# Methylthioribulose-1-phosphate dehydratase (APIP), Macaca fascicularis

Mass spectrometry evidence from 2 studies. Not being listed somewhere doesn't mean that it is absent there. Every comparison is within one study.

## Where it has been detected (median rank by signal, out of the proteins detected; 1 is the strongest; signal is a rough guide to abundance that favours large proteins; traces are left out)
* liver | rank 1800 of 4300 (1 study)
* spinal cord | rank 2700 of 5200 (1 study)
* cerebral cortex | rank 2800 of 5300 (1 study)